**Compounds identified by LC-MS/MS in soy-based zoo animal feeds**

Commercial soy-based grain-mixture feeds for zoo animals were extracted with ethanol and analysed by reversed-phase liquid chromatography with positive-mode tandem mass spectrometry. Compounds were named by matching fragment spectra to reference libraries. Such feeds typically blend soybean meal with other plant materials and added vitamins and minerals.

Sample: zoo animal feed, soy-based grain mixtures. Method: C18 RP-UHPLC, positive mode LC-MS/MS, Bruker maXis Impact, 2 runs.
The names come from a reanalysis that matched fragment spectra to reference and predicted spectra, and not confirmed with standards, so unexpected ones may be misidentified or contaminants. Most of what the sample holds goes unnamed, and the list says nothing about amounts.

| molecule | runs seen in |
| --- | --- |
| Dicoumaroylspermidine | 2/2 |
| Lumichrome | 2/2 |
| Riboflavin | 2/2 |
| Sakuranetin | 2/2 |
| Tryptophan | 2/2 |
| Feruloyltyramine | 1/2 |
| Glu-Tyr | 1/2 |
| N-Feruloyl-3-methoxytyramine | 1/2 |
| Phenylalanine | 1/2 |
| Sinapine | 1/2 |

Riboflavin was identified together with lumichrome, a product of riboflavin breakdown by light, which suggests vitamin fortification. Hydroxycinnamic acid amides such as feruloyltyramine and N-feruloyl-3-methoxytyramine are common plant phenolic amides. The flavanone match sakuranetin is not typical of soybean and may come from another plant ingredient, or may be an isomer.